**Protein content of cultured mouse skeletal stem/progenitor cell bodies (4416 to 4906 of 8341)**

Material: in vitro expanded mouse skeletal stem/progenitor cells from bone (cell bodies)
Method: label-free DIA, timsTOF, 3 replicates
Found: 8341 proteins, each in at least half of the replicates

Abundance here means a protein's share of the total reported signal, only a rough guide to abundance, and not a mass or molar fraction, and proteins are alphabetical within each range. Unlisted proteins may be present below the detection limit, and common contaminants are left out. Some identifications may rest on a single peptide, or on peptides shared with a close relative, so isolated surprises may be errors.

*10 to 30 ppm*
Gene	Description
Aamdc	Mth938 domain-containing protein
Abca3	Phospholipid-transporting ATPase ABCA3
Abca8a	ABC-type organic anion transporter ABCA8A
Abcd4	Lysosomal cobalamin transporter ABCD4
Abhd6	Monoacylglycerol lipase ABHD6
Actn3	Alpha-actinin-3
Acvr1	Activin receptor type-1
Adgrl2	Adhesion G protein-coupled receptor L2
Adi1	Acireductone dioxygenase
Adipoq	Adiponectin
Afap1	Actin filament-associated protein 1
Agap3	Arf-GAP with GTPase, ANK repeat and PH domain-containing protein 3
Agfg2	Arf-GAP domain and FG repeat-containing protein 2
Agtpbp1	Cytosolic carboxypeptidase 1
Akr7a2	Aflatoxin B1 aldehyde reductase member 2
Alg10b	Dol-P-Glc:Glc(2)Man(9)GlcNAc(2)-PP-Dol alpha-1,2-glucosyltransferase
Ap3s2	AP-3 complex subunit sigma-2
Ap4m1	AP-4 complex subunit mu-1
Asf1a	Histone chaperone ASF1A
Atf7ip	Activating transcription factor 7-interacting protein 1
Atr	Serine/threonine-protein kinase ATR
Avl9	Late secretory pathway protein AVL9 homolog
Axl	Tyrosine-protein kinase receptor UFO
B4gat1	Beta-1,4-glucuronyltransferase 1
Bcat2	Branched-chain-amino-acid aminotransferase, mitochondrial
Bccip	BRCA2 and CDKN1A-interacting protein
Bckdk	Branched-chain alpha-ketoacid dehydrogenase kinase
Bltp3b	Bridge-like lipid transfer protein family member 3B
Bmp1	Bone morphogenetic protein 1
Bmp2k	BMP-2-inducible protein kinase
Borcs8	BLOC-1-related complex subunit 8
Bsdc1	BSD domain-containing protein 1
C1galt1	Glycoprotein-N-acetylgalactosamine 3-beta-galactosyltransferase 1
Camp	Cathelicidin antimicrobial peptide
Cand2	Cullin-associated NEDD8-dissociated protein 2
Casp7	Caspase-7
Cavin2	Caveolae-associated protein 2
Ccdc102a	Coiled-coil domain-containing protein 102A
Ccdc137	Coiled-coil domain-containing protein 137
Ccdc186	Coiled-coil domain-containing protein 186
Ccdc86	Coiled-coil domain-containing protein 86
Ccnc	Cyclin-C
Cd248	Endosialin
Cd300lb	CMRF35-like molecule 7
Cdc26	Anaphase-promoting complex subunit CDC26
Cdc27	Cell division cycle protein 27 homolog
Cdc42ep3	Cdc42 effector protein 3
Cdk13	Cyclin-dependent kinase 13
Cdk5rap3	CDK5 regulatory subunit-associated protein 3
Cdk6	Cyclin-dependent kinase 6
Cdkn1b	Cyclin-dependent kinase inhibitor 1B
Cebpz	CCAAT/enhancer-binding protein zeta
Celf1	CUGBP Elav-like family member 1
Cers5	Ceramide synthase 5
Cetn2	Centrin-2
Cfap36	Cilia- and flagella-associated protein 36
Chtop	Chromatin target of PRMT1 protein
Churc1	Protein Churchill
Ciapin1	Anamorsin
Cks1b	Cyclin-dependent kinases regulatory subunit 1
Clcn3	H(+)/Cl(-) exchange transporter 3
Clcn4	H(+)/Cl(-) exchange transporter 4
Clec12a	C-type lectin domain family 12 member A
Cmtr1	Cap-specific mRNA (nucleoside-2'-O-)-methyltransferase 1
Cnnm2	Metal transporter CNNM2
Cnot2	CCR4-NOT transcription complex subunit 2
Cnot6l	CCR4-NOT transcription complex subunit 6-like
Commd10	COMM domain-containing protein 10
Commd8	COMM domain-containing protein 8
Commd9	COMM domain-containing protein 9
Cops7b	COP9 signalosome complex subunit 7b
Coq4	Ubiquinone biosynthesis protein COQ4 homolog, mitochondrial
Cox16	Cytochrome c oxidase assembly protein COX16 homolog, mitochondrial
Cpq	Carboxypeptidase Q
Cpsf4	Cleavage and polyadenylation specificity factor subunit 4
Crnkl1	Crooked neck-like protein 1
Csf2ra	Granulocyte-macrophage colony-stimulating factor receptor subunit alpha
Csgalnact1	Chondroitin sulfate N-acetylgalactosaminyltransferase 1
Csgalnact2	Chondroitin sulfate N-acetylgalactosaminyltransferase 2
Csnk1g3	Casein kinase I isoform gamma-3
Ctcf	Transcriptional repressor CTCF
Ctla2a	Protein CTLA-2-alpha
Cuta	Protein CutA
Cyp4f14	Leukotriene-B4 omega-hydroxylase 3
Cyp4v2	Cytochrome P450 4V2
D8Ertd738e	Leydig cell tumor 10 kDa protein homolog
Daam1	Disheveled-associated activator of morphogenesis 1
Dbr1	Lariat debranching enzyme
Dcaf13	DDB1- and CUL4-associated factor 13
Dcaf5	DDB1- and CUL4-associated factor 5
Dctn4	Dynactin subunit 4
Dcun1d3	DCN1-like protein 3
Ddr2	Discoidin domain-containing receptor 2
Def6	Differentially expressed in FDCP 6
Dennd1a	DENN domain-containing protein 1A
Dffa	DNA fragmentation factor subunit alpha
Dgkh	Diacylglycerol kinase eta
Dgkz	Diacylglycerol kinase zeta
Diablo	Diablo IAP-binding mitochondrial protein
Dis3l2	DIS3-like exonuclease 2
Dnajc24	DnaJ homolog subfamily C member 24
Dpep1	Dipeptidase 1
Dpy30	Protein dpy-30 homolog
Dtna	Dystrobrevin alpha
Dtnbp1	Dysbindin
Dusp23	Dual specificity protein phosphatase 23
Ecd	Protein ecdysoneless homolog
Efemp2	EGF-containing fibulin-like extracellular matrix protein 2
Efl1	Elongation factor-like GTPase 1
Ehhadh	Peroxisomal bifunctional enzyme
Ehmt2	Histone-lysine N-methyltransferase EHMT2
Ei24	Etoposide-induced protein 2.4
Eif1ad	Probable RNA-binding protein EIF1AD
Eif2b5	Translation initiation factor eIF2B subunit epsilon
Eif4ebp2	Eukaryotic translation initiation factor 4E-binding protein 2
Eloa	Elongin-A
Entpd7	Ectonucleoside triphosphate diphosphohydrolase 7
Ep400	E1A-binding protein p400
Epg5	Ectopic P granules protein 5 homolog
Ephx2	Bifunctional epoxide hydrolase 2
Epm2aip1	EPM2A-interacting protein 1
Ercc6l	DNA excision repair protein ERCC-6-like
Exd2	Exonuclease 3'-5' domain-containing protein 2
Exosc3	Exosome complex component RRP40
Exosc8	Exosome complex component RRP43
Extl2	Exostosin-like 2
Extl3	Exostosin-like 3
Fahd1	Oxaloacetate tautomerase FAHD1, mitochondrial
Fam3a	Protein FAM3A
Fam50a	Protein FAM50A
Fap	Prolyl endopeptidase FAP
Fcf1	rRNA-processing protein FCF1 homolog
Fdft1	Squalene synthase
Fdx1	Adrenodoxin, mitochondrial
Fes	Tyrosine-protein kinase Fes/Fps
Fmn1	Formin-1
Fmnl3	Formin-like protein 3
Focad	Focadhesin
Foxp1	Forkhead box protein P1
Ftsj3	pre-rRNA 2'-O-ribose RNA methyltransferase FTSJ3
Fundc2	FUN14 domain-containing protein 2
G6pc3	Glucose-6-phosphatase 3
Galc	Galactocerebrosidase
Gamt	Guanidinoacetate N-methyltransferase
Garnl3	GTPase-activating Rap/Ran-GAP domain-like protein 3
Gga3	ADP-ribosylation factor-binding protein GGA3
Gins1	DNA replication complex GINS protein PSF1
Gk5	Glycerol kinase 5
Glmn	Glomulin
Glyr1	Cytokine-like nuclear factor N-PAC
Gmpr	GMP reductase 1
Gnai1	Guanine nucleotide-binding protein G(i) subunit alpha-1
Gnl2	Nucleolar GTP-binding protein 2
Gnptab	N-acetylglucosamine-1-phosphotransferase subunits alpha/beta
Golph3l	Golgi phosphoprotein 3-like
Gpr180	Integral membrane protein GPR180
Gpr89	Golgi pH regulator
Gpx8	Probable glutathione peroxidase 8
Grb10	Growth factor receptor-bound protein 10
Gripap1	GRIP1-associated protein 1
Grk6	G protein-coupled receptor kinase 6
Gsta3	Glutathione S-transferase A3
Gtf2e1	General transcription factor IIE subunit 1
Gtf2h4	General transcription factor IIH subunit 4
Gtf3c5	General transcription factor 3C polypeptide 5
Gulp1	PTB domain-containing engulfment adapter protein 1
H2-Q7	H-2 class I histocompatibility antigen, Q7 alpha chain
H2-T23	H-2 class I histocompatibility antigen, D-37 alpha chain
Hdac10	Polyamine deacetylase HDAC10
Hdac2	Histone deacetylase 2
Hgh1	Protein HGH1 homolog
Hltf	Helicase-like transcription factor
Hmgn2	Non-histone chromosomal protein HMG-17
Hpgds	Hematopoietic prostaglandin D synthase
Hvcn1	Voltage-gated hydrogen channel 1
Igfbp4	Insulin-like growth factor-binding protein 4
Ikbke	Inhibitor of nuclear factor kappa-B kinase subunit epsilon
Ikbkg	NF-kappa-B essential modulator
Il1rap	Interleukin-1 receptor accessory protein
Il36g	Interleukin-36 gamma
Ilkap	Integrin-linked kinase-associated serine/threonine phosphatase 2C
Imp4	U3 small nucleolar ribonucleoprotein protein IMP4
Inpp5k	Inositol polyphosphate 5-phosphatase K
Ints14	Integrator complex subunit 14
Ints2	Integrator complex subunit 2
Ints4	Integrator complex subunit 4
Ints7	Integrator complex subunit 7
Irak4	Interleukin-1 receptor-associated kinase 4
Irf2bp1	Interferon regulatory factor 2-binding protein 1
Irf9	Interferon regulatory factor 9
Isca2	Iron-sulfur cluster assembly 2 homolog, mitochondrial
Itprip	Inositol 1,4,5-trisphosphate receptor-interacting protein
Kif16b	Kinesin-like protein KIF16B
Kin	DNA/RNA-binding protein KIN17
Kirrel1	Kin of IRRE-like protein 1
Klhl22	Kelch-like protein 22
Kpna1	Importin subunit alpha-5
Lhpp	Phospholysine phosphohistidine inorganic pyrophosphate phosphatase
Lonp2	Lon protease homolog 2, peroxisomal
Lpgat1	Acyl-CoA:lysophosphatidylglycerol acyltransferase 1
Lrrc58	Leucine-rich repeat-containing protein 58
Lrsam1	E3 ubiquitin-protein ligase LRSAM1
Lsr	Lipolysis-stimulated lipoprotein receptor
Ltn1	E3 ubiquitin-protein ligase listerin
Lyst	Lysosomal-trafficking regulator
Maip1	m-AAA protease-interacting protein 1, mitochondrial
Mak16	Protein MAK16 homolog
Man2a2	Alpha-mannosidase 2x
Map1lc3a	Microtubule-associated protein 1 light chain 3 alpha
Mapre3	Microtubule-associated protein RP/EB family member 3
Max	Protein max
Mbd3	Methyl-CpG-binding domain protein 3
Mcam	Cell surface glycoprotein MUC18
Mcrip1	Mapk-regulated corepressor-interacting protein 1
Mea1	Male-enhanced antigen 1
Med1	Mediator of RNA polymerase II transcription subunit 1
Med10	Mediator of RNA polymerase II transcription subunit 10
Med17	Mediator of RNA polymerase II transcription subunit 17
Med21	Mediator of RNA polymerase II transcription subunit 21
Med23	Mediator of RNA polymerase II transcription subunit 23
Med30	Mediator of RNA polymerase II transcription subunit 30
Mfsd8	Major facilitator superfamily domain-containing protein 8
Mgrn1	E3 ubiquitin-protein ligase MGRN1
Micos10	MICOS complex subunit Mic10
Micu1	Calcium uptake protein 1, mitochondrial
Mief1	Mitochondrial dynamics protein MID51
Minar1	Major intrinsically disordered Notch2-binding receptor 1
Mink1	Misshapen-like kinase 1
Mob3a	MOB kinase activator 3A
Mocs2	Molybdopterin synthase sulfur carrier subunit
Mon1a	Vacuolar fusion protein MON1 homolog A
Morc2a	ATPase MORC2A
Mpv17	Mitochondrial inner membrane protein Mpv17
Mrpl15	Large ribosomal subunit protein uL15m
Mrpl21	Large ribosomal subunit protein bL21m
Mrpl28	Large ribosomal subunit protein bL28m
Mrpl3	Large ribosomal subunit protein uL3m
Mrpl52	Large ribosomal subunit protein mL52
Mrpl55	Large ribosomal subunit protein mL55
Mrps16	Small ribosomal subunit protein bS16m
Mrps2	Small ribosomal subunit protein uS2m
Mrps21	Small ribosomal subunit protein bS21m
Ms4a6c	Membrane-spanning 4-domains subfamily A member 6C
Msrb3	Methionine-R-sulfoxide reductase B3, mitochondrial
Mtatp6	ATP synthase F(0) complex subunit a
Mthfr	Methylenetetrahydrofolate reductase (NADPH)
Mtx2	Metaxin-2
Mycbp2	E3 ubiquitin-protein ligase MYCBP2
Myo10	Unconventional myosin-X
Naa20	N-alpha-acetyltransferase 20
Nadk2	NAD kinase 2, mitochondrial
Nat10	RNA cytidine acetyltransferase
Ncaph	Condensin complex subunit 2
Ncoa6	Nuclear receptor coactivator 6
Ndufaf1	Complex I intermediate-associated protein 30, mitochondrial
Ndufaf2	NADH dehydrogenase [ubiquinone] 1 alpha subcomplex assembly factor 2
Ndufaf5	Arginine-hydroxylase NDUFAF5, mitochondrial
Nelfcd	Negative elongation factor D
Nfatc2	Nuclear factor of activated T-cells, cytoplasmic 2
Nfatc2ip	NFATC2-interacting protein
Nfatc4	Nuclear factor of activated T-cells, cytoplasmic 4
Nfib	Nuclear factor 1 B-type
Ngdn	Neuroguidin
Nhlrc3	NHL repeat-containing protein 3
Nlrp3	NACHT, LRR and PYD domains-containing protein 3
Nnmt	Nicotinamide N-methyltransferase
Nolc1	Nucleolar and coiled-body phosphoprotein 1
Nop53	Ribosome biogenesis protein NOP53
Nop9	Nucleolar protein 9
Notch2	Neurogenic locus notch homolog protein 2
Nrbf2	Nuclear receptor-binding factor 2
Nrde2	Nuclear exosome regulator NRDE2
Nsun6	tRNA (cytosine(72)-C(5))-methyltransferase NSUN6
Nt5dc1	5'-nucleotidase domain-containing protein 1
Ogfod3	2-oxoglutarate and iron-dependent oxygenase domain-containing protein 3
Ophn1	Oligophrenin-1
Otulin	Ubiquitin thioesterase otulin
P2ry6	P2Y purinoceptor 6
P4ha3	Prolyl 4-hydroxylase subunit alpha-3
Pabpn1	Polyadenylate-binding protein 2
Pag1	Phosphoprotein associated with glycosphingolipid-enriched microdomains 1
Pals1	Protein PALS1
Pals2	Protein PALS2
Papss2	Bifunctional 3'-phosphoadenosine 5'-phosphosulfate synthase 2
Parl	Presenilin-associated rhomboid-like protein, mitochondrial
Parp10	Protein mono-ADP-ribosyltransferase PARP10
Parp12	Protein mono-ADP-ribosyltransferase PARP12
Paxbp1	PAX3- and PAX7-binding protein 1
Pctp	Phosphatidylcholine transfer protein
Pdxp	Chronophin
Pecr	Peroxisomal trans-2-enoyl-CoA reductase
Peli1	E3 ubiquitin-protein ligase pellino homolog 1
Pepd	Xaa-Pro dipeptidase
Pex1	Peroxisomal ATPase PEX1
Pfkfb4	6-phosphofructo-2-kinase/fructose-2,6-bisphosphatase 4
Phaf1	Phagosome assembly factor 1
Phf6	PHD finger protein 6
Phip	PH-interacting protein
Phlda3	Pleckstrin homology-like domain family A member 3
Phyh	Phytanoyl-CoA dioxygenase, peroxisomal
Phyhd1	Phytanoyl-CoA dioxygenase domain-containing protein 1
Pigu	GPI-anchor transamidase component PIGU
Pigx	GPI alpha-1,4-mannosyltransferase I, stabilizing subunit
Pik3cb	Phosphatidylinositol 4,5-bisphosphate 3-kinase catalytic subunit beta isoform
Pikfyve	1-phosphatidylinositol 3-phosphate 5-kinase
Pip4k2a	Phosphatidylinositol 5-phosphate 4-kinase type-2 alpha
Pir	Pirin
Plaat3	Phospholipase A and acyltransferase 3
Plaur	Urokinase plasminogen activator surface receptor
Pld1	Phospholipase D1
Pnkd	Probable thioesterase PNKD
Polr1e	DNA-directed RNA polymerase I subunit RPA49
Polr2a	DNA-directed RNA polymerase II subunit RPB1
Polr2d	DNA-directed RNA polymerase II subunit RPB4
Polr2i	DNA-directed RNA polymerase II subunit RPB9
Polr2j	DNA-directed RNA polymerase II subunit RPB11
Polr2k	DNA-directed RNA polymerases I, II, and III subunit RPABC4
Pom121	Nuclear envelope pore membrane protein POM 121
Ppcs	Phosphopantothenate--cysteine ligase
Pphln1	Periphilin-1
Ppm1f	Protein phosphatase 1F
Ppp1r12b	Protein phosphatase 1 regulatory subunit 12B
Ppp1r14b	Protein phosphatase 1 regulatory subunit 14B
Ppp2r5b	Serine/threonine-protein phosphatase 2A 56 kDa regulatory subunit beta isoform
Pramel7	Preferentially expressed antigen in melanoma-like protein 7
Prepl	Prolyl endopeptidase-like
Prkci	Protein kinase C iota type
Prmt7	Protein arginine N-methyltransferase 7
Prorsd1	Prolyl-tRNA synthetase associated domain-containing protein 1
Pten	Phosphatidylinositol 3,4,5-trisphosphate 3-phosphatase and dual-specificity protein phosphatase PTEN
Ptpn2	Tyrosine-protein phosphatase non-receptor type 2
Ptprm	Receptor-type tyrosine-protein phosphatase mu
Pum1	Pumilio homolog 1
Q3TQI7	Splicing factor C9orf78 homolog
Q9D937	Uncharacterized protein C11orf98 homolog
Qrich1	Transcriptional regulator QRICH1
Qrsl1	Glutamyl-tRNA(Gln) amidotransferase subunit A, mitochondrial
Qser1	Glutamine and serine-rich protein 1
Qsox2	Sulfhydryl oxidase 2
Rab11fip5	Rab11 family-interacting protein 5
Rab22a	Ras-related protein Rab-22A
Rab2b	Ras-related protein Rab-2B
Rabgap1	Rab GTPase-activating protein 1
Rabggtb	Geranylgeranyl transferase type-2 subunit beta
Ralgapa2	Ral GTPase-activating protein subunit alpha-2
Ramac	RNA guanine-N7 methyltransferase activating subunit
Rangrf	Ran guanine nucleotide release factor
Rbck1	RanBP-type and C3HC4-type zinc finger-containing protein 1
Rbm27	RNA-binding protein 27
Rbm28	RNA-binding protein 28
Rbm47	RNA-binding protein 47
Rcbtb2	RCC1 and BTB domain-containing protein 2
Rce1	CAAX prenyl protease 2
Retreg1	Reticulophagy regulator 1
Rexo4	RNA exonuclease 4
Rfx1	MHC class II regulatory factor RFX1
Rgs19	Regulator of G-protein signaling 19
Rhob	Rho-related GTP-binding protein RhoB
Rimoc1	RAB7A-interacting MON1-CCZ1 complex subunit 1
Rmc1	Regulator of MON1-CCZ1 complex
Rpap3	RNA polymerase II-associated protein 3
Rpe	Ribulose-phosphate 3-epimerase
Rpp38	Ribonuclease P protein subunit p38
Rpp40	Ribonuclease P protein subunit p40
Rrad	GTP-binding protein RAD
Rtn4ip1	NAD(P)H oxidoreductase RTN4IP1, mitochondrial
Rufy1	RUN and FYVE domain-containing protein 1
Sardh	Sarcosine dehydrogenase, mitochondrial
Sash1	SAM and SH3 domain-containing protein 1
Sash3	SAM and SH3 domain-containing protein 3
Sbf1	Myotubularin-related protein 5
Scarf1	Scavenger receptor class F member 1
Scly	Selenocysteine lyase
Sco1	Protein SCO1 homolog, mitochondrial
Scrn1	Secernin-1
Scyl2	SCY1-like protein 2
Sdf2l1	Stromal cell-derived factor 2-like protein 1
Sec22a	Vesicle-trafficking protein SEC22a
Selenbp1	Methanethiol oxidase
Selenom	Selenoprotein M
Sf3b5	Splicing factor 3B subunit 5
Sfxn2	Sideroflexin-2
Sgms1	Phosphatidylcholine:ceramide cholinephosphotransferase 1
Sidt2	SID1 transmembrane family member 2
Siglec12	Sialic acid-binding Ig-like lectin 12
Sik3	Serine/threonine-protein kinase SIK3
Slain2	SLAIN motif-containing protein 2
Slamf7	SLAM family member 7
Slc11a1	Natural resistance-associated macrophage protein 1
Slc15a3	Solute carrier family 15 member 3
Slc25a40	Mitochondrial glutathione transporter SLC25A40
Slc25a45	Solute carrier family 25 member 45
Slc26a11	Sodium-independent sulfate anion transporter
Slc35e1	Solute carrier family 35 member E1
Slc39a11	Zinc transporter ZIP11
Slc9a6	Sodium/hydrogen exchanger 6
Smarcd2	SWI/SNF-related matrix-associated actin-dependent regulator of chromatin subfamily D member 2
Smg5	Nonsense-mediated mRNA decay factor SMG5
Smim20	Small integral membrane protein 20
Smpd1	Sphingomyelin phosphodiesterase
Smtn	Smoothelin
Sncg	Gamma-synuclein
Snx14	Sorting nexin-14
Snx24	Sorting nexin-24
Sos1	Son of sevenless homolog 1
Spryd4	SPRY domain-containing protein 4
Sqle	Squalene monooxygenase
Srbd1	S1 RNA-binding domain-containing protein 1
Srfbp1	Serum response factor-binding protein 1
Srl	Sarcalumenin
St3gal1	CMP-N-acetylneuraminate-beta-galactosamide-alpha-2,3-sialyltransferase 1
St7l	Suppressor of tumorigenicity 7 protein-like
Steep1	STING ER exit protein
Stn1	CST complex subunit STN1
Stx11	Syntaxin-11
Stx2	Syntaxin-2
Sumf1	Formylglycine-generating enzyme
Surf2	Surfeit locus protein 2
Syne1	Nesprin-1
Syngr2	Synaptogyrin-2
Synpo2	Synaptopodin-2
Taf4b	Transcription initiation factor TFIID subunit 4B
Tamm41	Phosphatidate cytidylyltransferase, mitochondrial
Tbc1d1	TBC1 domain family member 1
Tbce	Tubulin-specific chaperone E
Tbcel	Tubulin-specific chaperone cofactor E-like protein
Tbck	TBC domain-containing protein kinase-like protein
Tcaf1	TRPM8 channel-associated factor 1
Tcf20	Transcription factor 20
Tcp11l1	T-complex protein 11-like protein 1
Tent5a	Terminal nucleotidyltransferase 5A
Tfip11	Tuftelin-interacting protein 11
Thap11	THAP domain-containing protein 11
Thtpa	Thiamine-triphosphatase
Ticam2	TIR domain-containing adapter molecule 2
Tifab	TRAF-interacting protein with FHA domain-containing protein B
Timm29	Mitochondrial import inner membrane translocase subunit Tim29
Timmdc1	Complex I assembly factor TIMMDC1, mitochondrial
Tm2d2	TM2 domain-containing protein 2
Tmbim6	Bax inhibitor 1
Tmed8	Protein TMED8
Tmem106b	Transmembrane protein 106B
Tmem119	Transmembrane protein 119
Tmem129	E3 ubiquitin-protein ligase TM129
Tmem147	BOS complex subunit TMEM147
Tmem41b	Transmembrane protein 41B
Tmem50b	Transmembrane protein 50B
Tmem65	Transmembrane protein 65
Tmem97	Sigma intracellular receptor 2
Tmod1	Tropomodulin-1
Tnfaip3	Tumor necrosis factor alpha-induced protein 3
Tnpo2	Transportin-2
Tprg1l	Tumor protein p63-regulated gene 1-like protein
Tprkb	EKC/KEOPS complex subunit Tprkb
Traf3	TNF receptor-associated factor 3
Trappc11	Trafficking protein particle complex subunit 11
Trappc13	Trafficking protein particle complex subunit 13
Trim12a	Tripartite motif-containing protein 12A
Trim14	Tripartite motif-containing protein 14
Trim3	Tripartite motif-containing protein 3
Trim30a	Tripartite motif-containing protein 30A
Trip4	Activating signal cointegrator 1
Tsen34	tRNA-splicing endonuclease subunit Sen34
Tssc4	U5 small nuclear ribonucleoprotein TSSC4
Ube2c	Ubiquitin-conjugating enzyme E2 C
Ube2e1	Ubiquitin-conjugating enzyme E2 E1
Ube2g2	Ubiquitin-conjugating enzyme E2 G2
Ube2q1	Ubiquitin-conjugating enzyme E2 Q1
Ubqln4	Ubiquilin-4
Ubxn7	UBX domain-containing protein 7
Ufd1	Ubiquitin recognition factor in ER-associated degradation protein 1
Uhrf2	E3 ubiquitin-protein ligase UHRF2
Unc119b	Protein unc-119 homolog B
Unc13d	Protein unc-13 homolog D
Uqcc2	Ubiquinol-cytochrome c reductase complex assembly factor 2
Usp18	Ubl carboxyl-terminal hydrolase 18
Utp25	U3 small nucleolar RNA-associated protein 25 homolog
Utp6	U3 small nucleolar RNA-associated protein 6 homolog
Vamp2	Vesicle-associated membrane protein 2
Virma	Protein virilizer homolog
Vps8	Vacuolar protein sorting-associated protein 8 homolog
Wasl	Actin nucleation-promoting factor WASL
Wdr33	pre-mRNA 3' end processing protein WDR33
Wdr45	WD repeat domain phosphoinositide-interacting protein 4
Wwp1	NEDD4-like E3 ubiquitin-protein ligase WWP1
Xab2	Pre-mRNA-splicing factor SYF1
Xpc	DNA repair protein complementing XP-C cells homolog
Xrcc5	X-ray repair cross-complementing protein 5
Yipf4	Protein YIPF4
Zc3h13	Zinc finger CCCH domain-containing protein 13
Zyg11b	Protein zyg-11 homolog B